PTPRC (Receptor-type tyrosine-protein phosphatase C) in Homo sapiens (entries 1 to 207 of 415)

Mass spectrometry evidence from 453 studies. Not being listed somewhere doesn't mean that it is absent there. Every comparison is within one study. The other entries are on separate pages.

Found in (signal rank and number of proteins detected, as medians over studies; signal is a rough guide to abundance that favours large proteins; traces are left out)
  CD4+CCR6+ T cells  rank 42 of 5000 (1 study)
  peripheral blood mononuclear cells  rank 59 of 5900 (5 studies, 28 to 400)
  OCI-Ly1 cells  rank 82 of 7900 (1 study)
  memory T cells  rank 69 of 5500 (1 study)
  CD8+ CAR-T cells  rank 87 of 6400 (1 study)
  macrophages  rank 66 of 3600 (2 studies, 53 to 79)
  umbilical cord blood  rank 54 of 2200 (1 study)
  naive T cells  rank 86 of 5400 (1 study)
  conventional CD4+ T cells  rank 68 of 3000 (1 study)
  regulatory T cells  rank 71 of 3100 (1 study)
  CD3+ T cells  rank 75 of 3100 (1 study)
  thymus  rank 80 of 3100 (1 study)
  CD8+ T cell clones  rank 87 of 2800 (1 study)
  activated CD4+ T cells  rank 100 of 3400 (1 study)
  blood neutrophils  rank 100 of 3500 (10 studies, middle half 78 to 150)
  CD4+ T cells  rank 91 of 2700 (5 studies, 88 to 140)
  induced regulatory T cells  rank 110 of 3500 (1 study)
  CD4+ CAR-T cells  rank 140 of 5100 (1 study)
  LOUCY cells  rank 120 of 3600 (1 study)
  KBM-7 cells  rank 180 of 7500 (1 study)
  MOLT-16 cells  rank 120 of 3400 (1 study)
  intermediate monocytes  rank 140 of 4100 (1 study)
  neutrophils  rank 120 of 2900 (5 studies, 45 to 280)
  CD8+ T cells  rank 110 of 2400 (4 studies, 74 to 180)
  adipose tissue mast cells  rank 130 of 3000 (1 study)
  skin mast cells  rank 140 of 2900 (1 study)
  OCI-AML2 cells  rank 180 of 5200 (2 studies, 130 to 230)
  peripheral blood leukemia cells  rank 200 of 5600 (3 studies, 190 to 330)
  acute myeloid leukemia cells  rank 170 of 4300 (1 study)
  RS4;11 cells  rank 200 of 5800 (1 study)
  pleura  rank 200 of 5500 (1 study)
  naive B cells  rank 150 of 3300 (2 studies, 73 to 240)
  peripheral blood AML blasts  rank 200 of 5500 (1 study)
  chronic lymphocytic leukemia cells  rank 170 of 3800 (3 studies, 140 to 230)
  monocytes (Homo sapiens with Zika virus)  rank 150 of 2800 (1 study)
  KG-1a cells  rank 220 of 6000 (1 study)
  TEX cells  rank 250 of 6800 (1 study)
  T cells  rank 190 of 3700 (7 studies, 110 to 630)
  peripheral blood leukocytes  rank 200 of 4100 (1 study)
  Burkitt lymphoma tumor  rank 220 of 4900 (1 study)
  low-density neutrophils  rank 180 of 3200 (1 study)
  THP-1 macrophages (Homo sapiens with Vaccinia virus)  rank 280 of 7200 (1 study)
  monocyte-derived dendritic cells  rank 150 of 2100 (1 study)
  RC-K8 cells  rank 330 of 7800 (1 study)
  KG-1 cells  rank 290 of 6000 (1 study)
  3D bone model  rank 220 of 3300 (1 study)
  B cells  rank 220 of 2900 (3 studies, 27 to 720)
  lymphoblastoid cells  rank 240 of 3600 (2 studies, 220 to 260)
  spleen  rank 230 of 3200 (1 study)
  B-ALL cells  rank 180 of 1800 (1 study)
  monocyte-derived macrophages  rank 260 of 3900 (10 studies, middle half 170 to 420)
  nasal mucosa  rank 260 of 4000 (1 study)
  OCI-AML3 cells  rank 270 of 4300 (3 studies, 49 to 1300)
  uterine fluid  rank 210 of 2400 (1 study)
  iPSC-derived microglia  rank 300 of 4800 (4 studies, 58 to 550)
  KARPAS-45 cells  rank 260 of 3400 (1 study)
  HSB-2 cells  rank 270 of 3300 (1 study)
  SKM-1 cells  rank 360 of 6000 (1 study)
  monocytes  rank 260 of 2900 (4 studies, 120 to 280)
  synovial membrane  rank 420 of 7000 (1 study)
  CD34+ hematopoietic stem/progenitor cells  rank 430 of 7000 (1 study)
  circulating osteoprogenitor cells  rank 280 of 2900 (1 study)
  tonsil  rank 310 of 3600 (2 studies, 170 to 460)
  OCI-AML5 cells  rank 400 of 5900 (1 study)
  leukocytes  rank 160 of 880 (1 study)
  head and neck squamous cell carcinoma tumor  rank 510 of 9200 (1 study)
  THP-1 macrophages  rank 340 of 4000 (10 studies, middle half 220 to 630)
  giant cell tumor of bone cells  rank 500 of 7000 (1 study)
  CCRF-CEM cells  rank 360 of 3600 (1 study)
  AML blasts  rank 490 of 5800 (2 studies, 240 to 740)
  NB4 cells  rank 450 of 4900 (2 studies, 180 to 730)
  SIG-M5 cells  rank 500 of 5800 (1 study)
  skin-derived mast cells  rank 420 of 4100 (1 study)
  HEL92.1.7 cells  rank 510 of 5800 (1 study)
  UT-7 cells  rank 520 of 5900 (1 study)
  P12-ICHIKAWA cells  rank 390 of 3300 (1 study)
  THP-1 cells (Homo sapiens with Mycobacterium marinum)  rank 380 of 3100 (1 study)
  PEER cells  rank 400 of 3400 (1 study)
  sputum  rank 350 of 2600 (1 study)
  SET-2 cells  rank 540 of 5900 (1 study)
  bone marrow  rank 440 of 3800 (2 studies, 360 to 530)
  gingival crevicular fluid (Homo sapiens with microbial community)  rank 360 of 2500 (1 study)
  pancreatic stroma  rank 530 of 5300 (1 study)
  iPSC-derived macrophages  rank 490 of 4500 (4 studies, 400 to 910)
  MUTZ-3 cells  rank 470 of 4200 (1 study)
  MOLT-4 cells  rank 560 of 5600 (2 studies, 370 to 760)
  ALL-SIL cells  rank 440 of 3300 (1 study)
  JeKo-1 cells  rank 590 of 5500 (1 study)
  gastric tumor tissue immune cells  rank 320 of 1600 (1 study)
  Jurkat cells  rank 620 of 5900 (18 studies, middle half 440 to 870)
  cerebral thrombus  rank 190 of 530 (1 study)
  bile duct  rank 560 of 4600 (1 study)
  SD-1 cells  rank 640 of 5700 (1 study)
  feces (microbial community with Homo sapiens)  rank 350 of 1600 (1 study)
  THP-1 cells (Homo sapiens with Semliki Forest virus)  rank 610 of 4900 (1 study)
  PLB-985 cells  rank 680 of 5900 (1 study)
  pelvis  rank 660 of 5400 (1 study)
  U937 cells  rank 650 of 5400 (6 studies, 83 to 900)
  EOL-1 cells  rank 680 of 5900 (1 study)
  AML cells  rank 700 of 5800 (4 studies, 250 to 1100)
  mobilized peripheral blood CD34+ cells  rank 840 of 8300 (1 study)
  Mono-Mac-6 cells  rank 720 of 6000 (1 study)
  oral squamous cell carcinoma  rank 630 of 4600 (1 study)
  THP-1 cells  rank 630 of 4400 (20 studies, middle half 460 to 1000)
  microglia  rank 820 of 7200 (1 study)
  Ramos cells  rank 650 of 4500 (5 studies, 510 to 1200)
  vertebra  rank 740 of 5700 (1 study)
  leukemic stem/progenitor cells  rank 870 of 7800 (1 study)
  ileum  rank 600 of 3500 (1 study)
  monocyte-derived mature dendritic cells  rank 630 of 3900 (1 study)
  MM6 cells  rank 790 of 5900 (1 study)
  MOLM-13 cells  rank 780 of 5800 (3 studies, 540 to 2100)
  monocyte-derived mature dendritic cells (Homo sapiens with Human alphaherpesvirus 2)  rank 640 of 3900 (1 study)
  wound fluid  rank 290 of 750 (1 study)
  bronchoalveolar lavage fluid  rank 460 of 2000 (3 studies, 390 to 600)
  sonicate fluid  rank 560 of 2700 (1 study)
  HL-60 cells  rank 800 of 5400 (5 studies, 550 to 1400)
  AMO-1 cells  rank 800 of 5300 (1 study)
  monocyte-derived mature dendritic cells (Homo sapiens with Human alphaherpesvirus 1)  rank 700 of 3900 (1 study)
  melanoma  rank 880 of 6100 (2 studies, 530 to 1200)
  mature monocyte-derived dendritic cells  rank 700 of 3800 (1 study)
  T-ALL cells  rank 990 of 7500 (1 study)
  Kasumi-1 cells  rank 830 of 5200 (2 studies, 47 to 1600)
  mature scar  rank 440 of 1400 (1 study)
  metastatic pancreatic ductal adenocarcinoma tumor  rank 1000 of 7000 (1 study)
  PL-21 cells  rank 940 of 5700 (1 study)
  U1 cells (Homo sapiens with Human immunodeficiency virus 1)  rank 1000 of 6400 (1 study)
  ME-1 cells  rank 950 of 5800 (1 study)
  mature monocyte-derived dendritic cells (Homo sapiens with human herpesvirus 2)  rank 790 of 3800 (1 study)
  lung tumor  rank 890 of 4700 (5 studies, 140 to 1700)
  bone marrow leukemic blasts  rank 600 of 2200 (1 study)
  mature monocyte-derived dendritic cells (Homo sapiens with human herpesvirus 1)  rank 830 of 3800 (1 study)
  CD34+ bone marrow cells  rank 880 of 4100 (1 study)
  lung alveoli  rank 570 of 1700 (1 study)
  liver metastasis  rank 1200 of 7000 (1 study)
  MEG-01 cells  rank 1200 of 7300 (2 studies, 830 to 1600)
  thrombus  rank 600 of 1800 (2 studies, 280 to 920)
  surgical drain fluid  rank 600 of 1700 (1 study)
  colon submucosa/wall  rank 820 of 3000 (1 study)
  pelvis bone marrow  rank 1100 of 5500 (1 study)
  blood  rank 880 of 3400 (1 study)
  carotid atherosclerotic plaque  rank 830 of 3000 (2 studies, 810 to 840)
  lung  rank 810 of 2900 (10 studies, middle half 430 to 1100)
  skull  rank 1000 of 4200 (2 studies, 840 to 1200)
  drain fluid  rank 600 of 1500 (1 study)
  mural thrombus  rank 660 of 1700 (1 study)
  MV4-11 cells  rank 1300 of 6300 (6 studies, 54 to 2300)
  LP-1 cells  rank 1400 of 8100 (1 study)
  K562 cells  rank 1300 of 6100 (21 studies, middle half 770 to 2500)
  ML-2 cells  rank 1200 of 5800 (1 study)
  T2 cells  rank 1100 of 4700 (1 study)
  vertebral bone marrow  rank 460 of 760 (1 study)
  pancreatic tumor  rank 1200 of 5100 (4 studies, 450 to 1500)
  dermis  rank 860 of 2500 (2 studies, 100 to 1600)
  HEL cells  rank 1300 of 5500 (1 study)
  breast tumor  rank 1100 of 3900 (4 studies, 540 to 1100)
  saliva (microbial community with Homo sapiens)  rank 590 of 1100 (1 study)
  colon mucosa  rank 1100 of 3700 (4 studies, 510 to 1800)
  exocrine pancreas parenchyma  rank 1400 of 5900 (1 study)
  SUP-T1 cells  rank 950 of 2700 (2 studies, 390 to 1500)
  vertebra bone marrow  rank 1400 of 5400 (1 study)
  breast  rank 1500 of 6600 (2 studies, 1500 to 1600)
  OSU-CLL cells  rank 550 of 840 (1 study)
  distal colon  rank 750 of 1600 (1 study)
  saliva  rank 540 of 790 (3 studies, 470 to 790)
  urinary bladder  rank 1300 of 4600 (1 study)
  meningioma  rank 640 of 1100 (1 study)
  platelets  rank 1200 of 3500 (5 studies, 530 to 1600)
  colon  rank 1400 of 4400 (7 studies, 100 to 1900)
  intervertebral disc (Homo sapiens with Mycobacterium tuberculosis)  rank 780 of 1400 (1 study)
  lymphoma cell lines  rank 2000 of 9100 (1 study)
  tumor-associated macrophages  rank 1400 of 4700 (2 studies, 140 to 2700)
  HMy2.C1R cells  rank 1900 of 7700 (1 study)
  ocular surface  rank 860 of 1600 (1 study)
  thoracic aorta  rank 1800 of 6800 (1 study)
  proximal colon  rank 850 of 1600 (1 study)
  olfactory mucosa  rank 1300 of 3300 (1 study)
  esophagus  rank 1500 of 4600 (4 studies, 350 to 2300)
  C1R cells  rank 1100 of 2200 (1 study)
  gastric tumor stroma  rank 890 of 1500 (1 study)
  skin  rank 1400 of 3700 (7 studies, 1000 to 2300)
  bone marrow plasma cells  rank 1500 of 4400 (2 studies, 1200 to 1800)
  fibroblastic foci  rank 1000 of 2000 (2 studies, 590 to 1500)
  colorectal tumor  rank 1500 of 4000 (5 studies, 1100 to 1800)
  blood platelets  rank 1300 of 3200 (3 studies, 770 to 1400)
  skull bone marrow  rank 1500 of 4300 (1 study)
  meninges  rank 1300 of 3100 (1 study)
  liver  rank 1600 of 4800 (17 studies, middle half 1300 to 2600)
  tumor  rank 1900 of 6200 (1 study)
  glioblastoma  rank 2000 of 6400 (3 studies, 1100 to 4900)
  ovarian tumor  rank 2200 of 7300 (3 studies, 1400 to 2800)
  pancreatic tumor stroma  rank 1100 of 1900 (1 study)
  intestine  rank 1300 of 2400 (2 studies, 1100 to 1400)
  carotid artery  rank 1200 of 2200 (1 study)
  SeAx cells  rank 1600 of 3500 (1 study)
  mitral valve  rank 1500 of 3000 (1 study)
  kidney cortex  rank 1700 of 3600 (2 studies, 83 to 3300)
  subcutaneous adipose tissue  rank 1900 of 4800 (2 studies, 1500 to 2400)
  SEM cells  rank 2500 of 8100 (1 study)
  thyroid gland  rank 1800 of 4100 (2 studies, 1400 to 2200)
  urine  rank 1400 of 2300 (1 study)
  synovial fibroblasts  rank 1400 of 2200 (1 study)
  craniopharyngioma  rank 1800 of 3600 (1 study)
  visceral adipose tissue  rank 1500 of 2500 (1 study)
  adrenal gland  rank 2400 of 6300 (3 studies, 2100 to 3600)
  ascending colon  rank 1400 of 2300 (1 study)
  femoral artery  rank 1900 of 3600 (1 study)